**Metabolites in serum of vehicle-treated C57BL/6 mice measured by GC-MS**

Adult C57BL/6 mice received daily vehicle (PBS) for two weeks as controls in a study of the cardiotoxic tyrosine kinase inhibitor sunitinib and the EGFR inhibitor erlotinib. Blood was allowed to clot, and the serum was deproteinized with methanol and derivatized with methoxyamine and trimethylsilyl groups for non-targeted gas chromatography–mass spectrometry. Electron-ionization spectra often cannot separate closely related compounds, so some entries name two candidates or only a compound class, such as hexose.

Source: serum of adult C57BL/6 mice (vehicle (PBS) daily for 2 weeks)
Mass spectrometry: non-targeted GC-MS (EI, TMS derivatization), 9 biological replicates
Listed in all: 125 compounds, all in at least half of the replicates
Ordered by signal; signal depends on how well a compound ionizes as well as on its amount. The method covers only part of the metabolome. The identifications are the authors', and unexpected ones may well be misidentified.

Cholesterol
Hexose
Lactic acid
Palmitic acid
Glycerol
Linoleic acid
Stearic acid
Urea
1,5-Anhydroglucitol
Phosphoric acid
Azelaic acid
3-Hydroxybutyric acid
Oleic acid
Glutamine
Lysine
3-Methyl-2-oxovaleric acid
MG 16:0
Glycine
Citric acid or Isocitric acid
Campesterol
Inosine or Adenosine
Glycerol 3-phosphate
Arachidonic acid or Eicosapentaenoic acid
myo-Inositol
Tyrosine
Valine
Threonic acid
Palmitoleic acid
Threonine
Lauric acid
Docosahexaenoic acid
2-Aminoadipic acid
Ornithine
Serine
Aldopentose
Malic acid
Succinic acid
Pyruvic acid
Alanine
Aminomalonic acid
Myristic acid or Pentadecanol
Hexitol
Uric acid
Phenylalanine
beta-Sitosterol
Leucine or Isoleucine
Maleic acid
Ketohexose
2-Oxoglutaric acid
alpha-Tocopherol
Pseudouridine
Glyceric acid
Benzoic acid
Glutamic acid
Proline
Heptadecanoic acid or Octadecanol
FA 9:0
Sugar acid
Creatinine
Nicotinic acid
Purine riboside
Decanoic acid
Methionine
EPA
2-Hydroxybutyric acid
Erythritol or Threitol
Allantoin
Inositol 2-phosphate
Arginine
Hypotaurine
Xanthine
Pentitol
2-Hydroxypyridine
Ethanolamine
1-Dodecanol
Acetoacetic acid or 2-Aminoisobutyric acid
Arachidic acid or 1-Heneicosanol
Erythronic acid
Asparagine
3-Aminoisobutyric acid or beta-Alanine
Uracil
Deoxyhexose
Pimelic acid
Hydroxyproline
2-Hydroxyglutaric acid
Methylphosphate
Pantothenic acid
Gamma-hydroxybutyric acid
3-Indolelactic acid or Tryptophan
3-(3-Hydroxyphenyl)propionic acid
Disaccharide
1-Eicosanol or Nonadecanoic acid
Octanoic acid
Glycolic acid
Homoserine
Hexuronic acid
Phosphoethanolamine
Hypoxanthine
N-Acetyltyrosine
3-(4-Hydroxyphenyl)propionic acid
Fucosterol
Sphingosine
4-Hydroxyphenylacetic acid
Glutaric acid
Uridine
Hexose phosphate
Threonic acid or Erythronic acid
Trisaccharide
2-Ketoisocaproic acid
Tryptamine or Norepinephrine
N-Methylalanine or 2-Aminobutyric acid or N-Ethylglycine
Aspartic acid
N-Acetylleucine
2'-Deoxyuridine
N-Acetyltryptophan
Behenic acid
gamma-Tocopherol
Ketopentose 5-phosphate
6-Hydroxynicotinic acid
Putrescine
4-Hydroxymandelic acid
Phenol
Pyrrole-2-carboxylic acid
Serotonin
2-Pyrrolidinone

Cholesterol, hexose (mostly glucose in blood), lactic acid and the common long-chain fatty acids palmitic, linoleic and stearic acid lead the list, as expected for serum. Glycerol, urea, 1,5-anhydroglucitol (a circulating glucose analogue), 3-hydroxybutyric acid and oleic acid also rank high. The plant sterols campesterol and beta-sitosterol most likely come from the chow.